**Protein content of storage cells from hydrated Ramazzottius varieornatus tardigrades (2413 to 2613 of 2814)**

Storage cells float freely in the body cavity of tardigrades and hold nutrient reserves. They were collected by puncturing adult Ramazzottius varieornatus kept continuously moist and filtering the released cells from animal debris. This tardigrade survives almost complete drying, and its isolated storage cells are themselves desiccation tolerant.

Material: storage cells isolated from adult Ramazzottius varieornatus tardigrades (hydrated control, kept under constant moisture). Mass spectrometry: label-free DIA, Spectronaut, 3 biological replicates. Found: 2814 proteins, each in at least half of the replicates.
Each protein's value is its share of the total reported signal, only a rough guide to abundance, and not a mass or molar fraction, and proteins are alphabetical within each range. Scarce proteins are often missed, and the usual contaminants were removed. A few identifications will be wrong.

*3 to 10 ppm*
Symbol	Protein
atp6	ATP synthase subunit a
RvY_00120-2	60S ribosomal protein L37a
RvY_00122-1	Uncharacterized protein
RvY_00208-1	Uncharacterized protein
RvY_00290-1	C3H1-type domain-containing protein
RvY_00496-1	ZP domain-containing protein
RvY_00577-1	RRM domain-containing protein
RvY_00676-1	Deoxyhypusine hydroxylase
RvY_00727-1	Peptidase M14 domain-containing protein
RvY_00866	FABP2
RvY_00958-1	Helicase SKI2W
RvY_01013-1	RUN domain-containing protein
RvY_01113-1	FIP-RBD domain-containing protein
RvY_01119-1	Chitin-binding type-2 domain-containing protein
RvY_01221-1	PPM-type phosphatase domain-containing protein
RvY_01352-1	Small ribosomal subunit protein uS15m
RvY_01617-1	Rho-GAP domain-containing protein
RvY_01642-1	Neurabin-1
RvY_01661-1	SH3 domain-containing protein
RvY_02021-1	tRNA (guanine(26)-N(2))-dimethyltransferase
RvY_02076	Uncharacterized protein
RvY_02188-1	Uncharacterized protein
RvY_02256-1	Uncharacterized protein
RvY_02264-1	THAP-type domain-containing protein
RvY_02272-1	Putative exosome complex component RRP41
RvY_02530-1	J domain-containing protein
RvY_02629-1	Uncharacterized protein
RvY_02941	Uncharacterized protein
RvY_02985-1	ATP synthase subunit g
RvY_03020-1	Protein phosphatase 1 regulatory subunit 7
RvY_03365-1	Uncharacterized protein
RvY_03557-1	Sulfotransferase domain-containing protein
RvY_03656	phenylalanine 4-monooxygenase
RvY_03785-1	Structural maintenance of chromosomes protein
RvY_03812-1	Serine/threonine-protein phosphatase 2A 55 kDa regulatory subunit B
RvY_03956-1	Glutamyl-tRNA(Gln) amidotransferase subunit A, mitochondrial
RvY_04232-1	Steroid 21-hydroxylase
RvY_04447	Suppressor of forked domain-containing protein
RvY_04493-1	DNA polymerase
RvY_04508-1	Uncharacterized protein
RvY_04567-1	CTP synthase
RvY_04570-1	Uncharacterized protein
RvY_04646-1	Dynamin-type G domain-containing protein
RvY_04835-1	DNA topoisomerase
RvY_04944	ATP-grasp domain-containing protein
RvY_05077-1	Nuclear pore complex protein
RvY_05124-1	Sulfotransferase domain-containing protein
RvY_05151-1	Large ribosomal subunit protein mL43
RvY_05196-1	Ras-related GTP-binding protein
RvY_05210-1	Complex I assembly factor TIMMDC1, mitochondrial
RvY_05238-1	Nuclear pore protein
RvY_05286-1	Sema domain-containing protein
RvY_05298	BLOC-1-related complex subunit 6 C-terminal helix domain-containing protein
RvY_05315-1	Prominin-like protein
RvY_05530	Uncharacterized protein
RvY_05601-1	Protein-lysine N-methyltransferase RvY_05601
RvY_05783	Galactokinase
RvY_05802-1	Coronin
RvY_05826-1	Ribosomal protein S9
RvY_05877-1	Uncharacterized protein
RvY_06066-1	Acid ceramidase
RvY_06143	PWWP domain-containing protein
RvY_06164-1	Ribosome biogenesis protein WDR12 homolog
RvY_06311-1	Uncharacterized protein
RvY_06426-1	V-SNARE coiled-coil homology domain-containing protein
RvY_06609-1	Glycolipid transfer protein domain-containing protein
RvY_06712-1	SET domain-containing protein
RvY_06778-1	Selenocysteine-specific elongation factor
RvY_06893-1	Elongator complex protein 1
RvY_06965-1	Elongation of very long chain fatty acids protein
RvY_07213-1	Methyltransferase domain-containing protein
RvY_07241-1	FAS1 domain-containing protein
RvY_07244-1	UDP-glucuronosyltransferase
RvY_07543-1	protein-synthesizing GTPase
RvY_07556-1	Chromo domain-containing protein
RvY_07577-1	Uncharacterized protein
RvY_07722-1	Peptidase M20 domain-containing protein 2
RvY_07723-1	Peptidase M20 domain-containing protein 2
RvY_07740-1	Chromo domain-containing protein
RvY_07790-1	Mss4-like protein
RvY_08063-1	Uncharacterized protein
RvY_08112-1	NAD(+) kinase
RvY_08116	CCR4-Not complex component Not N-terminal domain-containing protein
RvY_08181-1	DNA topoisomerase I
RvY_08188-1	UBA-like domain-containing protein
RvY_08695	Uncharacterized protein
RvY_08701-1	RAVE complex protein Rav1 C-terminal domain-containing protein
RvY_08707-1	Transducin beta-like protein 2
RvY_08735	DNA-directed RNA polymerase subunit
RvY_08760-1	Ubiquitin carboxyl-terminal hydrolase 39
RvY_08832-1	Fumarylacetoacetase
RvY_09041-1	Uncharacterized protein
RvY_09050-1	DNA-directed RNA polymerase
RvY_09065-1	Pre-mRNA-splicing factor Syf1/CRNKL1-like C-terminal HAT-repeats domain-containing protein
RvY_09082-1	Phosphatidylserine synthase
RvY_09153-1	UBC core domain-containing protein
RvY_09209	V-SNARE coiled-coil homology domain-containing protein
RvY_09219-1	RRM domain-containing protein
RvY_09226-1	Malic enzyme
RvY_09313-1	Phospholipid-transporting ATPase
RvY_09401-1	RRM domain-containing protein
RvY_09604-1	Protein phosphatase methylesterase 1
RvY_09626-1	SAM-dependent MTase RsmB/NOP-type domain-containing protein
RvY_09694-1	non-specific protein-tyrosine kinase
RvY_09837-1	Fibronectin type-III domain-containing protein
RvY_09845-1	Ribulose-phosphate 3-epimerase
RvY_09995-1	Serine protease K12H4.7
RvY_10007-1	Amine oxidase domain-containing protein
RvY_10009-1	Elongin-C
RvY_10013	acetate--CoA ligase
RvY_10192	Retinol dehydrogenase 13
RvY_10248-1	Ricin B lectin domain-containing protein
RvY_10291-1	Protein-tyrosine phosphatase receptor IA-2 ectodomain domain-containing protein
RvY_10296-1	Phosphatase and actin regulator
RvY_10346	Metalloendopeptidase
RvY_10356	protein-histidine N-methyltransferase
RvY_10586	Exocyst complex component 2
RvY_10731-1	Rho-GAP domain-containing protein
RvY_10993-1	Pyrroloquinoline quinone-dependent pyranose dehydrogenase beta-propeller domain-containing protein
RvY_11038-1	Mitochondrial basic amino acids transporter
RvY_11062-1	Zinc finger CCCH domain-containing protein 14
RvY_11086-1	Stress-activated protein kinase JNK
RvY_11112-1	Myosin motor domain-containing protein
RvY_11352-1	ZZ-type domain-containing protein
RvY_11592-1	Phosphatidate cytidylyltransferase
RvY_11736-1	Uncharacterized protein
RvY_11912-1	cyclin-dependent kinase
RvY_11952-1	DNA replication licensing factor MCM3
RvY_12049-1	Large ribosomal subunit protein bL17m
RvY_12127-1	ENTH domain-containing protein
RvY_12417-1	Importin N-terminal domain-containing protein
RvY_12434-1	Phosphatidic acid phosphatase type 2/haloperoxidase domain-containing protein
RvY_12664-1	2-(3-amino-3-carboxypropyl)histidine synthase subunit 2
RvY_12842-1	Translation initiation factor 3 N-terminal domain-containing protein
RvY_12855-1	Uncharacterized protein
RvY_12991	WD repeat-containing protein 7
RvY_13068-1	Vacuolar protein-sorting-associated protein 36
RvY_13168-1	Conserved oligomeric Golgi complex subunit 3
RvY_13184-1	HMG box domain-containing protein
RvY_13199-1	26S proteasome non-ATPase regulatory subunit 5
RvY_13383-1	PH domain-containing protein
RvY_13482-1	SCD domain-containing protein
RvY_13614	Uncharacterized protein
RvY_13670-1	U3 small nucleolar RNA-associated protein 15 homolog
RvY_14057-1	Nuclear cap-binding protein subunit 2
RvY_14064-1	Citramalyl-CoA lyase, mitochondrial
RvY_14070-1	2',3'-cyclic-nucleotide 3'-phosphodiesterase
RvY_14360-1	Ribosome biogenesis regulatory protein
RvY_14437-1	EXPERA domain-containing protein
RvY_14533-1	DNA topoisomerase 2
RvY_14631-1	Large ribosomal subunit protein uL18
RvY_14652-1	Uncharacterized protein
RvY_14839-1	Uncharacterized protein
RvY_14882-1	Uncharacterized protein
RvY_14900-1	Group XV phospholipase A2
RvY_15029-1	Protein unc-45 homolog B
RvY_15059-1	Protein kinase domain-containing protein
RvY_15127-1	Uncharacterized protein
RvY_15239	Phosphoinositide phospholipase C
RvY_15502-1	Bystin
RvY_15521-1	non-specific serine/threonine protein kinase
RvY_15697-1	Sphingomyelin phosphodiesterase 4
RvY_15792-1	adenylate cyclase
RvY_15831-1	Uncharacterized protein
RvY_15894	GDP-fucose pyrophosphorylase domain-containing protein
RvY_15950	Protein argonaute-1
RvY_15991-1	Uncharacterized protein
RvY_16101-1	Lysophospholipid acyltransferase 7
RvY_16119-1	FAD-dependent oxidoreductase domain-containing protein 1
RvY_16132-1	SEA domain-containing protein
RvY_16323-1	GH3 domain-containing protein
RvY_16410	tRNA selenocysteine-associated protein 1
RvY_16567-1	Small RNA 2'-O-methyltransferase
RvY_16693-1	Transcriptional coactivator p15 (PC4) C-terminal domain-containing protein
RvY_16876-1	AAA+ ATPase domain-containing protein
RvY_16879-1	Signal recognition particle subunit SRP72
RvY_17076-1	Ribosomal RNA-processing protein 14/surfeit locus protein 6 C-terminal domain-containing protein
RvY_17226-1	Delta(3,5)-Delta(2,4)-dienoyl-CoA isomerase, mitochondrial
RvY_17448-1	Ribosome assembly protein 1
RvY_17462-1	branched-chain-amino-acid transaminase
RvY_17519-1	Notch
RvY_17786-1	Intron-binding protein aquarius
RvY_17792-1	Transmembrane protein 209
RvY_17793	Alpha/beta hydrolase fold-3 domain-containing protein
RvY_17827-1	Large subunit GTPase 1 homolog
RvY_17841-1	leucine--tRNA ligase
RvY_17971-1	GRIP domain-containing protein
RvY_18138-1	Uncharacterized protein
RvY_18172-1	Carboxylesterase type B domain-containing protein
RvY_18474-1	Probable NADH dehydrogenase [ubiquinone] iron-sulfur protein 7, mitochondrial
RvY_18607-1	MIF4G domain-containing protein
RvY_18608-1	mRNA decay factor PAT1 domain-containing protein
RvY_18611-1	Replication protein A subunit
RvY_18665-1	Metalloendopeptidase
RvY_18814	3-hydroxyisobutyrate dehydrogenase
RvY_18852-1	ubiquitinyl hydrolase 1
RvY_18878-1	Putative rRNA methyltransferase
RvY_19026-1	ABC-type glutathione-S-conjugate transporter
RvY_19094-1	Uncharacterized protein
RvY_19155-1	Kinesin motor domain-containing protein
RvY_19289-1	oligopeptidase A